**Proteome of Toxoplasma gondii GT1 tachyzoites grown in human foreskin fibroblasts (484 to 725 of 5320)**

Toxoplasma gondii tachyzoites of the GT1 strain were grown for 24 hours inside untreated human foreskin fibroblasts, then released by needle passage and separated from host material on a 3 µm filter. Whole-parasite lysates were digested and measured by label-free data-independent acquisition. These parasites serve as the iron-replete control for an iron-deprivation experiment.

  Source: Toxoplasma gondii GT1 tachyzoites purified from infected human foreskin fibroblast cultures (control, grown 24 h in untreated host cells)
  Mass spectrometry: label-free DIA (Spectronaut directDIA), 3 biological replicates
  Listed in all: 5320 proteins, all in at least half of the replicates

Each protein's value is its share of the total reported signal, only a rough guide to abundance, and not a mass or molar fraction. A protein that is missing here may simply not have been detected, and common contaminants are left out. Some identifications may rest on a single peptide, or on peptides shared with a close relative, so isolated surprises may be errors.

{"rank": 484, "gene_name": "TGGT1_263060", "name": "Proteasome/cyclosome repeat-containing protein", "share (ppm)": 360}
{"rank": 485, "gene_name": "TGGT1_233520", "name": "ATP-dependent RNA helicase", "share (ppm)": 360}
{"rank": 486, "gene_name": "TGGT1_310040", "name": "putative ubiquitin conjugating enzyme E2", "share (ppm)": 360}
{"rank": 487, "gene_name": "TGGT1_253900", "name": "parasite porphobilinogen synthase PBGS", "share (ppm)": 360}
{"rank": 488, "gene_name": "TGGT1_229950", "name": "putative 26S proteasome regulatory subunit 6b", "share (ppm)": 360}
{"rank": 489, "gene_name": "TGGT1_360830", "name": "nucleoside-triphosphatase", "share (ppm)": 360}
{"rank": 490, "gene_name": "TGGT1_231080", "name": "ribosomal protein RPL38", "share (ppm)": 360}
{"rank": 491, "gene_name": "TGGT1_307850", "name": "6-phosphogluconate dehydrogenase", "share (ppm)": 360}
{"rank": 492, "gene_name": "TGGT1_239752", "name": "hypothetical protein", "share (ppm)": 360}
{"rank": 493, "gene_name": "TGGT1_299810", "name": "cysteine-tRNA synthetase (CysRS)", "share (ppm)": 360}
{"rank": 494, "gene_name": "TGGT1_289600", "name": "heat shock protein HSP29", "share (ppm)": 360}
{"rank": 495, "gene_name": "TGGT1_214970", "name": "putative DNA replication licensing factor", "share (ppm)": 360}
{"rank": 496, "gene_name": "TGGT1_232050", "name": "DnaJ domain-containing protein", "share (ppm)": 360}
{"rank": 497, "gene_name": "TGGT1_287210", "name": "putative proteasome subunit alpha2", "share (ppm)": 350}
{"rank": 498, "gene_name": "TGGT1_248600", "name": "aspartate aminotransferase", "share (ppm)": 350}
{"rank": 499, "gene_name": "TGGT1_206510", "name": "toxolysin TLN4", "share (ppm)": 350}
{"rank": 500, "gene_name": "TGGT1_230520", "name": "putative cyclophilin 1", "share (ppm)": 350}
{"rank": 501, "gene_name": "TGGT1_231910", "name": "ATP synthase F1 gamma subunit", "share (ppm)": 350}
{"rank": 502, "gene_name": "TGGT1_220100", "name": "phosphoribosylpyrophosphate synthetase", "share (ppm)": 350}
{"rank": 503, "gene_name": "TGGT1_247450", "name": "hypothetical protein", "share (ppm)": 350}
{"rank": 504, "gene_name": "TGGT1_218280", "name": "putative eukaryotic porin", "share (ppm)": 350}
{"rank": 505, "gene_name": "TGGT1_269690", "name": "hypothetical protein", "share (ppm)": 350}
{"rank": 506, "gene_name": "TGGT1_223960", "name": "ubiquitin interaction motif family protein", "share (ppm)": 350}
{"rank": 507, "gene_name": "TGGT1_286080", "name": "elongation factor 2 family protein", "share (ppm)": 350}
{"rank": 508, "gene_name": "TGGT1_288830", "name": "NADH dehydrogenase (NDH2-II)", "share (ppm)": 350}
{"rank": 509, "gene_name": "TGGT1_294670", "name": "translation initiation factor 3 subunit", "share (ppm)": 340}
{"rank": 510, "gene_name": "TGGT1_214770", "name": "putative small GTP binding protein rab1a", "share (ppm)": 340}
{"rank": 511, "gene_name": "TGGT1_273370", "name": "putative coatomer gamma 2-subunit protein", "share (ppm)": 340}
{"rank": 512, "gene_name": "TGGT1_278530", "name": "putative multiprotein bridging factor type 1 family transcriptional co-activator", "share (ppm)": 340}
{"rank": 513, "gene_name": "TGGT1_219860", "name": "putative replication licensing factor", "share (ppm)": 340}
{"rank": 514, "gene_name": "TGGT1_263850", "name": "hypothetical protein", "share (ppm)": 340}
{"rank": 515, "gene_name": "TGGT1_224460", "name": "putative aminopeptidase n", "share (ppm)": 340}
{"rank": 516, "gene_name": "TGGT1_203750", "name": "hypothetical protein", "share (ppm)": 340}
{"rank": 517, "gene_name": "TGGT1_306660", "name": "RNA pseudouridine synthase superfamily protein", "share (ppm)": 340}
{"rank": 518, "gene_name": "TGGT1_297810", "name": "hypothetical protein", "share (ppm)": 340}
{"rank": 519, "gene_name": "TGGT1_229920", "name": "hypothetical protein", "share (ppm)": 340}
{"rank": 520, "gene_name": "TGGT1_223680", "name": "ubiquitin family protein", "share (ppm)": 340}
{"rank": 521, "gene_name": "TGGT1_291680", "name": "Sec23/Sec24 trunk domain-containing protein", "share (ppm)": 340}
{"rank": 522, "gene_name": "TGGT1_263070", "name": "CMGC kinase, CK2 family", "share (ppm)": 340}
{"rank": 523, "gene_name": "TGGT1_305290", "name": "putative vacuolar atp synthase subunit e", "share (ppm)": 340}
{"rank": 524, "gene_name": "TGGT1_284540", "name": "ATP synthase F1, delta subunit protein", "share (ppm)": 340}
{"rank": 525, "gene_name": "TGGT1_293340", "name": "putative ran binding family protein 1", "share (ppm)": 330}
{"rank": 526, "gene_name": "TGGT1_229000", "name": "kelch repeat-containing protein", "share (ppm)": 330}
{"rank": 527, "gene_name": "TGGT1_320210", "name": "WD domain, G-beta repeat domain containing protein", "share (ppm)": 330}
{"rank": 528, "gene_name": "TGGT1_202390", "name": "S15 sporozoite-expressed protein", "share (ppm)": 330}
{"rank": 529, "gene_name": "TGGT1_314100", "name": "tetratricopeptide repeat-containing protein", "share (ppm)": 330}
{"rank": 530, "gene_name": "TGGT1_228210", "name": "26S proteasome regulatory subunit", "share (ppm)": 330}
{"rank": 531, "gene_name": "TGGT1_259260", "name": "membrane protein FtsH1", "share (ppm)": 330}
{"rank": 532, "gene_name": "TGGT1_258390", "name": "putative DnaJ protein", "share (ppm)": 330}
{"rank": 533, "gene_name": "TGGT1_202770", "name": "RNA recognition motif-containing protein", "share (ppm)": 330}
{"rank": 534, "gene_name": "TGGT1_291950", "name": "RNA recognition motif-containing protein", "share (ppm)": 330}
{"rank": 535, "gene_name": "TGGT1_216790", "name": "putative ATP-binding cassette sub-family E member 1", "share (ppm)": 330}
{"rank": 536, "gene_name": "TGGT1_231440", "name": "LsmAD domain-containing protein", "share (ppm)": 330}
{"rank": 537, "gene_name": "TGGT1_297430", "name": "hypothetical protein", "share (ppm)": 330}
{"rank": 538, "gene_name": "TGGT1_247460", "name": "proliferating cell nuclear antigen PCNA1", "share (ppm)": 330}
{"rank": 539, "gene_name": "TGGT1_247760", "name": "AMP-binding enzyme domain-containing protein", "share (ppm)": 320}
{"rank": 540, "gene_name": "TGGT1_200250", "name": "microneme protein MIC17A", "share (ppm)": 320}
{"rank": 541, "gene_name": "TGGT1_274060", "name": "2-oxoglutarate/malate translocase OMT", "share (ppm)": 320}
{"rank": 542, "gene_name": "TGGT1_234505", "name": "putative phenylalanyl-tRNA synthetase alpha chain A", "share (ppm)": 320}
{"rank": 543, "gene_name": "TGGT1_202200", "name": "hypothetical protein", "share (ppm)": 320}
{"rank": 544, "gene_name": "TGGT1_234420", "name": "ATPase, AAA family protein", "share (ppm)": 320}
{"rank": 545, "gene_name": "TGGT1_214440", "name": "4'-phosphopantetheinyl transferase superfamily protein", "share (ppm)": 320}
{"rank": 546, "gene_name": "TGGT1_214210", "name": "rRNA pseudouridine synthase", "share (ppm)": 320}
{"rank": 547, "gene_name": "TGGT1_252290", "name": "putative importin alpha", "share (ppm)": 320}
{"rank": 548, "gene_name": "TGGT1_214840", "name": "AP2 domain transcription factor AP2X-7", "share (ppm)": 320}
{"rank": 549, "gene_name": "TGGT1_269950", "name": "hypothetical protein", "share (ppm)": 320}
{"rank": 550, "gene_name": "TGGT1_232660", "name": "Hsp70 interacting protein HIP", "share (ppm)": 320}
{"rank": 551, "gene_name": "TGGT1_243920", "name": "putative DNA replication licensing factor MCM5", "share (ppm)": 320}
{"rank": 552, "gene_name": "TGGT1_220240", "name": "hypothetical protein", "share (ppm)": 320}
{"rank": 553, "gene_name": "TGGT1_289580", "name": "strictosidine synthase subfamily protein", "share (ppm)": 320}
{"rank": 554, "gene_name": "TGGT1_251930", "name": "enoyl-acyl carrier reductase ENR", "share (ppm)": 310}
{"rank": 555, "gene_name": "TGGT1_271888", "name": "putative 3-ketoacyl-CoA reductase", "share (ppm)": 310}
{"rank": 556, "gene_name": "TGGT1_316340", "name": "hypothetical protein", "share (ppm)": 310}
{"rank": 557, "gene_name": "TGGT1_209160", "name": "myristoyl CoA:protein N-myristoyltransferase", "share (ppm)": 310}
{"rank": 558, "gene_name": "TGGT1_249240", "name": "putative calmodulin", "share (ppm)": 310}
{"rank": 559, "gene_name": "TGGT1_258060", "name": "putative myosin heavy chain", "share (ppm)": 310}
{"rank": 560, "gene_name": "TGGT1_268370", "name": "non-specific serine/threonine protein kinase", "share (ppm)": 310}
{"rank": 561, "gene_name": "TGGT1_216730", "name": "MCM2/3/5 family protein", "share (ppm)": 310}
{"rank": 562, "gene_name": "TGGT1_222020", "name": "phosphoglycerate kinase PGKII", "share (ppm)": 310}
{"rank": 563, "gene_name": "TGGT1_223590", "name": "proteasome subunit", "share (ppm)": 310}
{"rank": 564, "gene_name": "TGGT1_294710", "name": "RNA recognition motif-containing protein", "share (ppm)": 310}
{"rank": 565, "gene_name": "TGGT1_300190", "name": "ribosomal protein RPL37A", "share (ppm)": 310}
{"rank": 566, "gene_name": "TGGT1_294640", "name": "ribonucleoside-diphosphate reductase large chain", "share (ppm)": 310}
{"rank": 567, "gene_name": "TGGT1_265310", "name": "putative heat shock protein 40", "share (ppm)": 310}
{"rank": 568, "gene_name": "TGGT1_262040", "name": "SAC3/GANP family protein", "share (ppm)": 300}
{"rank": 569, "gene_name": "TGGT1_239500", "name": "putative proteasome subunit alpha type", "share (ppm)": 300}
{"rank": 570, "gene_name": "TGGT1_308890", "name": "transcription elongation factor SPT6", "share (ppm)": 300}
{"rank": 571, "gene_name": "TGGT1_315490", "name": "rhoptry protein ROP10", "share (ppm)": 300}
{"rank": 572, "gene_name": "TGGT1_315610", "name": "hypothetical protein", "share (ppm)": 300}
{"rank": 573, "gene_name": "TGGT1_265330", "name": "putative cell-cycle-associated protein kinase GSK", "share (ppm)": 300}
{"rank": 574, "gene_name": "TGGT1_285980B", "name": "glucosephosphate-mutase GPM1", "share (ppm)": 300}
{"rank": 575, "gene_name": "TGGT1_240280", "name": "S1/P1nuclease", "share (ppm)": 300}
{"rank": 576, "gene_name": "TGGT1_305980", "name": "pyruvate dehydrogenase complex subunit PDH-E3I", "share (ppm)": 300}
{"rank": 577, "gene_name": "TGGT1_273490", "name": "putative glutamine synthetase, type I", "share (ppm)": 300}
{"rank": 578, "gene_name": "TGGT1_260820", "name": "IMC sub-compartment protein ISP1", "share (ppm)": 300}
{"rank": 579, "gene_name": "TGGT1_203980", "name": "hypothetical protein", "share (ppm)": 300}
{"rank": 580, "gene_name": "TGGT1_257350", "name": "putative eukaryotic translation initiation factor", "share (ppm)": 290}
{"rank": 581, "gene_name": "TGGT1_255190", "name": "myosin C", "share (ppm)": 290}
{"rank": 582, "gene_name": "TGGT1_232280", "name": "hypothetical protein", "share (ppm)": 290}
{"rank": 583, "gene_name": "TGGT1_312150", "name": "hypothetical protein", "share (ppm)": 290}
{"rank": 584, "gene_name": "TGGT1_266990", "name": "beta-COP", "share (ppm)": 290}
{"rank": 585, "gene_name": "TGGT1_219270", "name": "multi-pass transmembrane protein", "share (ppm)": 290}
{"rank": 586, "gene_name": "TGGT1_208370", "name": "putative myosin heavy chain", "share (ppm)": 290}
{"rank": 587, "gene_name": "TGGT1_309600", "name": "hypothetical protein", "share (ppm)": 290}
{"rank": 588, "gene_name": "TGGT1_249970", "name": "hypothetical protein", "share (ppm)": 290}
{"rank": 589, "gene_name": "TGGT1_295360", "name": "hypothetical protein", "share (ppm)": 290}
{"rank": 590, "gene_name": "TGGT1_204160", "name": "GYF domain-containing protein", "share (ppm)": 290}
{"rank": 591, "gene_name": "TGGT1_244250", "name": "hypothetical protein", "share (ppm)": 290}
{"rank": 592, "gene_name": "TGGT1_229250A", "name": "ribosomal protein RPL28", "share (ppm)": 290}
{"rank": 593, "gene_name": "TGGT1_266760", "name": "isocitrate dehydrogenase", "share (ppm)": 290}
{"rank": 594, "gene_name": "TGGT1_291140", "name": "CCR4-Not complex component, Not1 protein", "share (ppm)": 290}
{"rank": 595, "gene_name": "TGGT1_217540", "name": "RNA recognition motif-containing protein", "share (ppm)": 280}
{"rank": 596, "gene_name": "TGGT1_265530", "name": "RNA recognition motif-containing protein", "share (ppm)": 280}
{"rank": 597, "gene_name": "TGGT1_249990", "name": "hypothetical protein", "share (ppm)": 280}
{"rank": 598, "gene_name": "TGGT1_273560", "name": "putative kinesin heavy chain", "share (ppm)": 280}
{"rank": 599, "gene_name": "TGGT1_318710", "name": "ATP-binding cassette sub-family F member 1", "share (ppm)": 280}
{"rank": 600, "gene_name": "TGGT1_320190", "name": "SAG-related sequence SRS16B", "share (ppm)": 280}
{"rank": 601, "gene_name": "TGGT1_213030", "name": "hypothetical protein", "share (ppm)": 280}
{"rank": 602, "gene_name": "TGGT1_253440", "name": "putative cell-cycle-associated protein kinase SRPK", "share (ppm)": 280}
{"rank": 603, "gene_name": "TGGT1_319530", "name": "splicing factor SF2", "share (ppm)": 280}
{"rank": 604, "gene_name": "TGGT1_252220", "name": "tetratricopeptide repeat domain containing protein", "share (ppm)": 280}
{"rank": 605, "gene_name": "TGGT1_226430", "name": "reticulon protein", "share (ppm)": 280}
{"rank": 606, "gene_name": "TGGT1_290040", "name": "putative macrophage migration inhibitory factor", "share (ppm)": 280}
{"rank": 607, "gene_name": "TGGT1_258470", "name": "hypothetical protein", "share (ppm)": 280}
{"rank": 608, "gene_name": "TGGT1_222160", "name": "aldehyde dehydrogenase", "share (ppm)": 280}
{"rank": 609, "gene_name": "TGGT1_319340", "name": "hypothetical protein", "share (ppm)": 270}
{"rank": 610, "gene_name": "TGGT1_220500", "name": "UBX domain-containing protein", "share (ppm)": 270}
{"rank": 611, "gene_name": "TGGT1_215060", "name": "putative small GTP-binding protein sar1", "share (ppm)": 270}
{"rank": 612, "gene_name": "TGGT1_313640", "name": "hypothetical protein", "share (ppm)": 270}
{"rank": 613, "gene_name": "TGGT1_201800", "name": "hypothetical protein", "share (ppm)": 270}
{"rank": 614, "gene_name": "TGGT1_272660", "name": "hypothetical protein", "share (ppm)": 270}
{"rank": 615, "gene_name": "TGGT1_410360", "name": "putative transmembrane protein", "share (ppm)": 270}
{"rank": 616, "gene_name": "TGGT1_207060", "name": "ribonucleoside-diphosphate reductase small subunit", "share (ppm)": 270}
{"rank": 617, "gene_name": "TGGT1_277000", "name": "putative transport protein Sec24", "share (ppm)": 270}
{"rank": 618, "gene_name": "TGGT1_280560", "name": "selenide, water dikinase", "share (ppm)": 270}
{"rank": 619, "gene_name": "TGGT1_269650", "name": "FFD and TFG box motifs protein", "share (ppm)": 270}
{"rank": 620, "gene_name": "TGGT1_207170", "name": "hypothetical protein", "share (ppm)": 270}
{"rank": 621, "gene_name": "TGGT1_254900", "name": "putative proteasome subunit beta type 2", "share (ppm)": 270}
{"rank": 622, "gene_name": "TGGT1_310790", "name": "hypothetical protein", "share (ppm)": 260}
{"rank": 623, "gene_name": "TGGT1_239530", "name": "alanine-glyoxylate aminotransferase", "share (ppm)": 260}
{"rank": 624, "gene_name": "TGGT1_207770", "name": "PCI domain-containing protein", "share (ppm)": 260}
{"rank": 625, "gene_name": "TGGT1_260540", "name": "alveolin domain containing intermediate filament IMC14", "share (ppm)": 260}
{"rank": 626, "gene_name": "TGGT1_285870", "name": "SAG-related sequence SRS20A", "share (ppm)": 260}
{"rank": 627, "gene_name": "TGGT1_305860", "name": "calcium-dependent protein kinase CDPK3", "share (ppm)": 260}
{"rank": 628, "gene_name": "TGGT1_243930", "name": "hypothetical protein", "share (ppm)": 260}
{"rank": 629, "gene_name": "TGGT1_208530", "name": "nicotinate phosphoribosyltransferase", "share (ppm)": 260}
{"rank": 630, "gene_name": "TGGT1_226570", "name": "hypothetical protein", "share (ppm)": 260}
{"rank": 631, "gene_name": "TGGT1_257530", "name": "transporter, major facilitator family protein", "share (ppm)": 260}
{"rank": 632, "gene_name": "TGGT1_211260", "name": "rhoptry kinase family protein ROP26 (incomplete catalytic triad)", "share (ppm)": 260}
{"rank": 633, "gene_name": "TGGT1_254880", "name": "Alpha-galactosidase", "share (ppm)": 260}
{"rank": 634, "gene_name": "TGGT1_321650", "name": "hypothetical protein", "share (ppm)": 260}
{"rank": 635, "gene_name": "TGGT1_206670", "name": "hypothetical protein", "share (ppm)": 260}
{"rank": 636, "gene_name": "TGGT1_311310", "name": "protein phosphatase 2B catalytic subunit, calcineurin family phosphatse superfamily protein", "share (ppm)": 260}
{"rank": 637, "gene_name": "TGGT1_269885B", "name": "rhoptry metalloprotease toxolysin TLN1", "share (ppm)": 260}
{"rank": 638, "gene_name": "TGGT1_228630", "name": "hypothetical protein", "share (ppm)": 260}
{"rank": 639, "gene_name": "TGGT1_249590", "name": "putative proteasome subunit alpha type 5-2", "share (ppm)": 260}
{"rank": 640, "gene_name": "TGGT1_205010", "name": "putative U2 small nuclear ribonucleoprotein family protein", "share (ppm)": 260}
{"rank": 641, "gene_name": "TGGT1_309560", "name": "nmda receptor glutamate-binding chain", "share (ppm)": 260}
{"rank": 642, "gene_name": "TGGT1_212300", "name": "hypothetical protein", "share (ppm)": 260}
{"rank": 643, "gene_name": "TGGT1_273870", "name": "SWI2/SNF2 ISWI-like (AT hook)", "share (ppm)": 260}
{"rank": 644, "gene_name": "TGGT1_314410", "name": "putative aquarius", "share (ppm)": 260}
{"rank": 645, "gene_name": "TGGT1_321640", "name": "cell division protein CDC48AP", "share (ppm)": 250}
{"rank": 646, "gene_name": "TGGT1_230350", "name": "hypothetical protein", "share (ppm)": 250}
{"rank": 647, "gene_name": "TGGT1_297470", "name": "putative myosin light chain 2", "share (ppm)": 250}
{"rank": 648, "gene_name": "TGGT1_219710", "name": "hypothetical protein", "share (ppm)": 250}
{"rank": 649, "gene_name": "TGGT1_231210", "name": "sarcalumenin/eps15 family protein", "share (ppm)": 250}
{"rank": 650, "gene_name": "TGGT1_237250", "name": "hypothetical protein", "share (ppm)": 250}
{"rank": 651, "gene_name": "TGGT1_208560", "name": "carrier superfamily protein", "share (ppm)": 250}
{"rank": 652, "gene_name": "TGGT1_214090", "name": "signal peptidase", "share (ppm)": 250}
{"rank": 653, "gene_name": "TGGT1_318510", "name": "putative N-ethylmaleimide-sensitive fusion protein", "share (ppm)": 250}
{"rank": 654, "gene_name": "TGGT1_204480", "name": "thioredoxin domain-containing protein", "share (ppm)": 250}
{"rank": 655, "gene_name": "TGGT1_261010", "name": "putative tat-binding family protein", "share (ppm)": 250}
{"rank": 656, "gene_name": "TGGT1_213870", "name": "UBA/TS-N domain-containing protein", "share (ppm)": 250}
{"rank": 657, "gene_name": "TGGT1_240870", "name": "putative beta adaptin protein", "share (ppm)": 250}
{"rank": 658, "gene_name": "TGGT1_304760", "name": "RNA recognition motif-containing protein", "share (ppm)": 250}
{"rank": 659, "gene_name": "TGGT1_223540", "name": "importin-beta N-terminal domain-containing protein", "share (ppm)": 250}
{"rank": 660, "gene_name": "TGGT1_215910", "name": "hypothetical protein", "share (ppm)": 240}
{"rank": 661, "gene_name": "TGGT1_247220", "name": "nudix -type motif 9 isoform a family protein", "share (ppm)": 240}
{"rank": 662, "gene_name": "TGGT1_275802", "name": "SRP72 RNA-binding domain-containing protein", "share (ppm)": 240}
{"rank": 663, "gene_name": "TGGT1_265840", "name": "hypothetical protein", "share (ppm)": 240}
{"rank": 664, "gene_name": "TGGT1_310010", "name": "rhoptry neck protein RON1", "share (ppm)": 240}
{"rank": 665, "gene_name": "TGGT1_218540", "name": "putative peptidase S15", "share (ppm)": 240}
{"rank": 666, "gene_name": "TGGT1_269840", "name": "proteasome regulatory subunit", "share (ppm)": 240}
{"rank": 667, "gene_name": "TGGT1_209260", "name": "putative cytochrome c oxidase subunit", "share (ppm)": 240}
{"rank": 668, "gene_name": "TGGT1_261210", "name": "putative 26s proteasome subunit p55", "share (ppm)": 240}
{"rank": 669, "gene_name": "TGGT1_261600", "name": "creatinase domain-containing protein", "share (ppm)": 240}
{"rank": 670, "gene_name": "TGGT1_286590", "name": "microtubule associated protein SPM2", "share (ppm)": 240}
{"rank": 671, "gene_name": "TGGT1_283540", "name": "hypothetical protein", "share (ppm)": 240}
{"rank": 672, "gene_name": "TGGT1_285510", "name": "hypothetical protein", "share (ppm)": 240}
{"rank": 673, "gene_name": "TGGT1_319870", "name": "ubiquitin-conjugating enzyme subfamily protein", "share (ppm)": 240}
{"rank": 674, "gene_name": "TGGT1_233500", "name": "triose-phosphate isomerase TPI-II", "share (ppm)": 240}
{"rank": 675, "gene_name": "TGGT1_216260", "name": "putative eukaryotic initiation factor-2B, gamma subunit", "share (ppm)": 240}
{"rank": 676, "gene_name": "TGGT1_214750", "name": "hypothetical protein", "share (ppm)": 240}
{"rank": 677, "gene_name": "TGGT1_279100", "name": "hypothetical protein", "share (ppm)": 240}
{"rank": 678, "gene_name": "TGGT1_221870", "name": "hypothetical protein", "share (ppm)": 240}
{"rank": 679, "gene_name": "TGGT1_244690", "name": "hypothetical protein", "share (ppm)": 240}
{"rank": 680, "gene_name": "TGGT1_254470", "name": "hypothetical protein", "share (ppm)": 240}
{"rank": 681, "gene_name": "TGGT1_274190", "name": "putative eukaryotic initiation factor 2B epsilon subunit", "share (ppm)": 240}
{"rank": 682, "gene_name": "TGGT1_267330", "name": "fumarate hydratase", "share (ppm)": 240}
{"rank": 683, "gene_name": "TGGT1_219140", "name": "EF-1 guanine nucleotide exchange domain-containing protein", "share (ppm)": 240}
{"rank": 684, "gene_name": "TGGT1_226000", "name": "putative ATP synthase", "share (ppm)": 240}
{"rank": 685, "gene_name": "TGGT1_311480", "name": "hypothetical protein", "share (ppm)": 240}
{"rank": 686, "gene_name": "TGGT1_205240", "name": "cleft lip and palate transmembrane protein 1 (clptm1) protein", "share (ppm)": 240}
{"rank": 687, "gene_name": "TGGT1_311030", "name": "hypothetical protein", "share (ppm)": 240}
{"rank": 688, "gene_name": "TGGT1_305050", "name": "putative calmodulin", "share (ppm)": 230}
{"rank": 689, "gene_name": "TGGT1_259660", "name": "orotate phosphoribosyltransferase", "share (ppm)": 230}
{"rank": 690, "gene_name": "TGGT1_251540", "name": "dense granule protein GRA9", "share (ppm)": 230}
{"rank": 691, "gene_name": "TGGT1_258150", "name": "putative proteasome subunit alpha type 7", "share (ppm)": 230}
{"rank": 692, "gene_name": "TGGT1_201390", "name": "hypothetical protein", "share (ppm)": 230}
{"rank": 693, "gene_name": "TGGT1_310950", "name": "AP2 domain transcription factor AP2XI-3", "share (ppm)": 230}
{"rank": 694, "gene_name": "TGGT1_214260", "name": "putative alpha-glucan water dikinase 1", "share (ppm)": 230}
{"rank": 695, "gene_name": "TGGT1_254620", "name": "ribosomal protein RPL39", "share (ppm)": 230}
{"rank": 696, "gene_name": "TGGT1_219280", "name": "actin like protein ALP1", "share (ppm)": 230}
{"rank": 697, "gene_name": "TGGT1_288860", "name": "RuvB family 2 protein", "share (ppm)": 230}
{"rank": 698, "gene_name": "TGGT1_251880", "name": "tRNA synthetases class I family protein", "share (ppm)": 230}
{"rank": 699, "gene_name": "TGGT1_300120", "name": "aminotransferase, class V superfamily protein", "share (ppm)": 230}
{"rank": 700, "gene_name": "TGGT1_230340", "name": "hypothetical protein", "share (ppm)": 230}
{"rank": 701, "gene_name": "TGGT1_289540", "name": "hypothetical protein", "share (ppm)": 230}
{"rank": 702, "gene_name": "TGGT1_222380", "name": "importin-beta N-terminal domain-containing protein", "share (ppm)": 230}
{"rank": 703, "gene_name": "TGGT1_227960", "name": "PCI domain-containing protein", "share (ppm)": 230}
{"rank": 704, "gene_name": "TGGT1_300280", "name": "LSM domain-containing protein", "share (ppm)": 230}
{"rank": 705, "gene_name": "TGGT1_311090", "name": "ubiquitin carboxyl-terminal hydrolase", "share (ppm)": 230}
{"rank": 706, "gene_name": "TGGT1_258660", "name": "rhoptry protein ROP6", "share (ppm)": 230}
{"rank": 707, "gene_name": "TGGT1_263730", "name": "FAD-dependent glycerol-3-phosphate dehydrogenase", "share (ppm)": 230}
{"rank": 708, "gene_name": "TGGT1_293630", "name": "hypothetical protein", "share (ppm)": 220}
{"rank": 709, "gene_name": "TGGT1_213900", "name": "regulator of chromosome condensation RCC1", "share (ppm)": 220}
{"rank": 710, "gene_name": "TGGT1_263810", "name": "hypothetical protein", "share (ppm)": 220}
{"rank": 711, "gene_name": "TGGT1_263130", "name": "putative citrate synthase", "share (ppm)": 220}
{"rank": 712, "gene_name": "TGGT1_231960", "name": "putative omega secalin", "share (ppm)": 220}
{"rank": 713, "gene_name": "TGGT1_280490", "name": "U-box domain-containing protein", "share (ppm)": 220}
{"rank": 714, "gene_name": "TGGT1_314740", "name": "PSP protein", "share (ppm)": 220}
{"rank": 715, "gene_name": "TGGT1_304990", "name": "guanylate-binding protein, N-terminal domain-containing protein", "share (ppm)": 220}
{"rank": 716, "gene_name": "TGGT1_225690", "name": "hypothetical protein", "share (ppm)": 220}
{"rank": 717, "gene_name": "TGGT1_312530", "name": "splicing factor, CC1 family protein", "share (ppm)": 220}
{"rank": 718, "gene_name": "TGGT1_221522", "name": "adaptor complexes medium subunit family protein", "share (ppm)": 220}
{"rank": 719, "gene_name": "TGGT1_205580", "name": "nuclear factor NF4", "share (ppm)": 220}
{"rank": 720, "gene_name": "TGGT1_318580", "name": "glucosephosphate-mutase GPM2", "share (ppm)": 220}
{"rank": 721, "gene_name": "TGGT1_312420", "name": "hypothetical protein", "share (ppm)": 220}
{"rank": 722, "gene_name": "TGGT1_273130", "name": "SAG-related sequence SRS30A", "share (ppm)": 220}
{"rank": 723, "gene_name": "TGGT1_246580", "name": "hypothetical protein", "share (ppm)": 220}
{"rank": 724, "gene_name": "TGGT1_286600", "name": "hypothetical protein", "share (ppm)": 220}
{"rank": 725, "gene_name": "TGGT1_209210", "name": "hypothetical protein", "share (ppm)": 210}